# Whole-cell proteome of vehicle-treated human OCI-Ly7 lymphoma cells [1-479 of 7677]

OCI-Ly7 cells come from a germinal center B cell-like diffuse large B cell lymphoma, an aggressive B cell cancer. These cells received only the DMSO vehicle as controls in an experiment testing combined DOT1L and EZH2 inhibition. Total protein was extracted in SDS, digested and analysed by label-free data-independent acquisition mass spectrometry.

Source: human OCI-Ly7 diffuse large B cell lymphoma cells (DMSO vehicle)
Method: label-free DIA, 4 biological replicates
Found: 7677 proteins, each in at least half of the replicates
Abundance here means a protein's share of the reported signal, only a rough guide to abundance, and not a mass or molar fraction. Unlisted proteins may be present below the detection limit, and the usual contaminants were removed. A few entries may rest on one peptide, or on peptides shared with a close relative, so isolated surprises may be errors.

gene_name	abundance (%)
H2BC26/H2BC5/H2BC14/…	4.4
H4C1	2.3
H3-3A/H3-7/H3C1/…	1.9
H2AX/H2AC21/H2AC4/…	1.9
POTEF/ACTB/ACTA1/…	1.6
H1-5/H1-3/H1-6/…	1.6
GAPDH	1.4
PTMA	1.1
ACTB/ACTA1/ACTG1/…	0.95
ACTBL2/ACTB/ACTA1/…	0.95
HSP90AB1	0.79
HSP90AA1/HSP90AB1	0.76
EEF1A2/EEF1A1	0.72
PPIA	0.71
NPM1	0.67
EEF1A1	0.57
TUBA4A/TUBA1C/TUBA3E/…	0.57
HSPA8/HSPA2	0.55
ENO1	0.54
PRDX4/PRDX1	0.53
HNRNPA1	0.48
PGK1	0.48
PFN1	0.47
EZR	0.45
HNRNPA2B1	0.42
UBA52/RPS27A/UBB/…	0.41
TUBA1C/TUBA3E/TUBA1A	0.41
H1-3/H1-4/H1-2	0.41
H2AC11/H2AC7/H2AC20/…	0.39
ALDOA	0.38
LDHB	0.38
PRDX2/PRDX1	0.37
EIF5A/EIF5A2	0.37
H2BC5/H2BC14/H2BC12L/…	0.37
EEF2	0.36
HSPD1	0.36
TUBB/TUBB4B/TUBB2A/…	0.36
CFL1/DSTN/CFL2	0.36
H2AC4/H2AC11/H2AC7/…	0.35
RPS4X	0.35
CCT2	0.34
SLC25A5/SLC25A6/SLC25A4/…	0.34
LDHA	0.34
YWHAG/YWHAH/YWHAQ/…	0.33
PRDX1	0.3
TUBB3/TUBB/TUBB4A/…	0.29
PKM	0.29
SOD1	0.29
HNRNPK	0.29
RPL13	0.28
YWHAE/YWHAZ/YWHAG/…	0.28
RPL15	0.28
RPL10/RPL10L	0.27
PPIAL4A/PPIA	0.27
HSPA5	0.27
RPS17	0.27
GSTP1	0.26
CORO1A	0.26
H3-7/H3C1/H3C15	0.25
NCL	0.25
RPL5	0.25
HMGB1	0.25
TPI1	0.23
RPS19	0.23
RPL17	0.23
RPL7	0.22
YWHAZ	0.22
RAN	0.22
HNRNPC/HNRNPCL1/HNRNPCL3/…	0.22
HNRNPU	0.21
H2AZ1/H2AZ2	0.21
RPL3/RPL3L	0.21
RPS3	0.21
LCP1	0.21
NME1/NME2/NME2P1	0.21
RPS26/RPS26P11	0.21
RPS3A	0.2
ECI1	0.2
H2AC21	0.2
CCT4	0.2
RPS6	0.2
RPL18	0.2
HNRNPR/SYNCRIP	0.19
RPSA/RPSA2	0.19
RPL12	0.19
RPL10A	0.19
SERBP1	0.19
RPL30	0.19
CCT8	0.19
RPL21	0.19
PDIA3	0.18
SHMT2	0.18
MDH2	0.18
TUBB4A/TUBB4B	0.18
RPS5	0.18
SNRPGP15/SNRPG	0.18
CCT6A	0.18
TKT	0.18
PCBP1/PCBP2/PCBP3	0.18
RPL23	0.18
HNRNPA3	0.18
HSPA4/HSPH1	0.18
STMN1	0.18
EIF4A1/EIF4A2	0.17
ARHGDIB	0.17
RPL8	0.17
SP100/HMGB1	0.17
RPL19	0.17
PGAM1/PGAM2	0.17
EFTUD2	0.16
RPLP0/RPLP0P6	0.16
NONO	0.16
PLEC	0.16
EEF1B2	0.16
RPL31	0.16
TLN1	0.16
TRA2B	0.16
YWHAB	0.16
ATP5F1A	0.16
ALDOC/ALDOA/ALDOB	0.15
ATP5F1B	0.15
RPL27A	0.15
SET/SETSIP	0.15
RPL28	0.15
HNRNPL	0.15
RPL14	0.15
RPL4	0.15
RPS2	0.15
PPIB	0.14
SFPQ	0.14
HSPE1	0.14
RPL7A	0.14
RPS9	0.14
PCNA	0.14
HNRNPD	0.14
RPS13	0.14
ANP32A	0.14
NME2/NME2P1	0.14
EEF1G	0.14
HNRNPM	0.14
RPL18A	0.14
TCP1	0.13
NOLC1	0.13
HSP90B1/HSP90AB1	0.13
RPS14	0.13
RPS11	0.13
RPS18	0.13
PAICS	0.13
RPL29	0.13
CANX	0.13
CCT7	0.13
HMGB2	0.13
HCLS1	0.13
GDI2	0.12
TALDO1	0.12
RBBP7/RBBP4	0.12
CALR	0.12
RPL6	0.12
RPLP2	0.12
RPS20	0.12
EIF4A3/EIF4A1/EIF4A2	0.12
COX4I1	0.12
RPL13A/RPL13AP3	0.12
RPL34	0.12
RPLP1	0.12
NACA	0.12
LMNB1/LMNB2	0.11
GMPS	0.11
RPS16	0.11
AHCY	0.11
RPS15A	0.11
PTBP1/PTBP3	0.11
RPS25	0.11
RPS23	0.11
PA2G4	0.11
TXN	0.11
EBP	0.11
DUT	0.11
RAP1A/RAP1B	0.11
HSPA9	0.1
VDAC1	0.1
RPL22	0.1
KHSRP/FUBP1/FUBP3	0.1
HINT1	0.1
HMGA1	0.1
HNRNPH1/HNRNPH2	0.1
COPB2	0.099
RPL11	0.099
MIF	0.098
UCHL1	0.097
RPL36	0.096
NAP1L4/NAP1L1	0.095
CDC42	0.095
CCT5	0.095
STIP1	0.094
SUMO2	0.093
ARF3/ARF1	0.093
TPM4/TPM3/TPM1/…	0.092
RPS7	0.091
XRCC5	0.091
PARP1	0.089
TUFM	0.089
PGD	0.089
PSMA1	0.088
MCM7	0.087
DDX39A/DDX39B	0.087
SRSF6/SRSF5/SRSF4	0.087
P4HB	0.087
MSN	0.086
DDX5	0.086
HSP90AB4P	0.085
MCM2	0.085
RPL39/RPL39P5	0.085
RPL27	0.085
RACK1	0.084
CACYBP	0.084
GOLGA3	0.083
EEF1D	0.083
RPS8	0.083
RANBP1	0.082
KHDRBS1	0.082
FEN1	0.082
UBE2L3/UBE2L5	0.081
SRP14	0.081
TXNDC5	0.081
RPS10	0.081
RAB10/RAB8A/RAB1A/…	0.081
ATIC	0.08
HDGFL2	0.079
GPI	0.079
RPL35A	0.078
ACADM	0.078
RPL35	0.078
RPL23A	0.077
MDH1	0.077
ANP32B	0.077
RHOA/RHOC	0.077
HNRNPF	0.076
GOT2	0.076
MCM5	0.076
PSMC1/PSMC5/PSMC4	0.076
MYL6	0.075
RALY	0.074
XRCC6	0.074
RBMX/RBMXL1	0.073
NASP	0.073
FUBP1	0.073
SLC25A3	0.073
SRSF3	0.072
ACTN4	0.072
BPNT1	0.072
UBA1	0.072
PSMD2	0.072
RPL24	0.071
C9orf78	0.071
UBE2N/UBE2NL	0.071
IDH2	0.071
RPS15	0.07
HNRNPAB	0.07
TPT1	0.068
RPL26/RPL26L1	0.068
ILF3	0.068
MARCKSL1	0.068
SNRPD3	0.068
LARP1	0.067
HLA-DRB1	0.067
SRSF7	0.067
YBX3/YBX1/YBX2	0.066
RPL37A	0.066
PABPC1/PABPC3	0.065
FASN	0.065
CAP1	0.065
SND1	0.064
SRSF2/SRSF8	0.064
MYL6B/MYL6	0.064
CDC37	0.064
MCM4	0.064
TAGLN2	0.064
NAP1L1	0.063
CCT3	0.063
HSPA1A/HSPA1B	0.063
CBX3	0.063
KPNB1	0.062
ARHGDIA	0.062
PTGES3	0.062
SNRNP40	0.062
PARK7	0.062
TUBB4B	0.061
RPS27	0.061
TOP1	0.061
SNRPD1	0.061
YWHAQ	0.061
PSMA6	0.06
FBL	0.06
VCP	0.06
MATR3	0.06
RPS28	0.059
RPL36A/RPL36AL	0.059
NSRP1	0.058
HNRNPH3	0.057
ATP5MC3/ATP5MC2/ATP5MC1	0.056
MCM6	0.056
MAPRE1	0.056
ACLY	0.056
ATP5F1D	0.056
RPS24	0.055
DHX9	0.055
MZB1	0.055
SYNCRIP	0.053
RPN1	0.053
PHGDH	0.053
G3BP1	0.053
SUMO3/SUMO2/SUMO4	0.053
PEBP1	0.053
TPR	0.053
BLVRB	0.053
ATP5PB	0.052
PHB1	0.052
EIF1AX/EIF1AY	0.052
MYH9	0.052
FAU	0.052
RPS29	0.051
PSMB1	0.051
FKBP1A	0.05
CS	0.05
RAC2/RAC1/RAC3	0.05
ATP5F1C	0.05
SUPT16H	0.05
SMC4	0.049
SFXN1	0.049
SNRPB/SNRPN	0.049
RPL37	0.049
RPS21	0.048
IMPDH2	0.048
EIF4G1	0.048
RAB15	0.048
ATP5PO	0.048
TMPO	0.048
PSMA5	0.048
EIF3I	0.048
TCERG1	0.047
SRSF1	0.047
GMFB/GMFG	0.047
EIF3F	0.047
CLTC	0.047
PPP2CA/PPP2CB	0.047
RBM14	0.047
TMEM109	0.047
AARS1	0.046
DDX21	0.046
ATP1A1/ATP1A3/ATP4A/…	0.046
RPL32	0.046
RAB11B/RAB11A	0.046
BZW1	0.046
SNRPA	0.046
CNN2	0.045
SEPTIN7	0.045
MS4A1	0.045
PSMA2	0.045
HSPH1	0.045
ECH1	0.045
MYEF2	0.045
TRIM28	0.045
WASHC4	0.045
PDIA4	0.045
PRDX3	0.044
XAB2	0.044
MYDGF	0.044
EIF2S3/EIF2S3B	0.044
FABP5	0.044
ARF5	0.044
POLD1	0.044
DNAJA1	0.044
SSBP1	0.044
PDIA6	0.044
NUDC	0.043
CBX5	0.043
ACTR2	0.043
PRKCSH	0.043
HYPK	0.043
VDAC2	0.043
MYH11	0.043
MTHFD1	0.043
SRP9	0.043
MCM3	0.042
RBM8A	0.042
FDPS	0.042
RAB1B	0.042
LSP1	0.042
ALYREF	0.042
TPM3	0.042
PHB2	0.042
HSPA6/HSPA1A/HSPA1B/…	0.042
ST13/ST13P4	0.042
ELAVL1	0.041
DPYSL2	0.041
PSIP1	0.041
TFRC	0.041
FUS	0.041
GSS	0.041
APEX1	0.041
JCHAIN	0.041
GANAB	0.041
NXF1	0.04
ISG20	0.04
EIF4H	0.04
KPNA2	0.04
SNX3	0.04
GMFG	0.04
FCRLA	0.04
PSMA4	0.04
PABPC4/PABPC1	0.039
SAP18	0.039
PCBP2	0.039
NUDT21	0.039
TICAM1	0.039
CDC5L	0.039
CHCHD3	0.039
ILF2	0.039
PSAT1	0.038
PRPF19	0.038
CLIC1	0.038
ACAT2	0.038
GABARAPL2	0.038
COTL1	0.038
YWHAH	0.038
RPL9	0.038
EIF3G	0.038
PFDN2	0.037
ELOB	0.037
GSPT2/GSPT1	0.037
SNRPE	0.037
PSMB9	0.037
PSMA3	0.037
HDAC1/HDAC2	0.037
GM2A	0.037
RBBP4	0.036
LYN/BLK/LCK/…	0.036
NUTF2	0.036
EIF4A2	0.036
AKR1B1/AKR1B15	0.036
CORO1C	0.036
EIF4B	0.036
USP14	0.036
ARCN1	0.036
UBE2I	0.036
PSME2	0.036
RPS12	0.035
HMGCS1	0.035
CALU	0.035
ARPC5	0.035
PLIN3	0.035
MVD	0.035
PSMA7/PSMA8	0.035
PSMB4	0.035
FH	0.035
IFI30	0.035
PSMC2	0.034
MSH2	0.034
HYOU1	0.034
CARHSP1	0.034
CAPZB	0.034
TPD52	0.034
TAF15/FUS	0.034
MAT2A	0.034
MTHFD1L	0.034
PPP2R1A	0.034
RSL1D1	0.034
SRSF5	0.034
IFIH1	0.034
U2AF2	0.034
RCC2	0.033
MTA2/MTA1/MTA3	0.033
RUVBL2	0.033
CAPRIN1	0.033
ATP5F1E/ATP5F1EP2	0.033
DIDO1	0.033
G3BP2	0.033
COX5A	0.033

Histones, actins and GAPDH lead the ranking, with prothymosin alpha (PTMA), a nuclear protein abundant in proliferating cells, close behind, followed by heat shock proteins. Ribosomal proteins, hnRNPs and 14-3-3 proteins fill out the top, as in most cultured cell lines.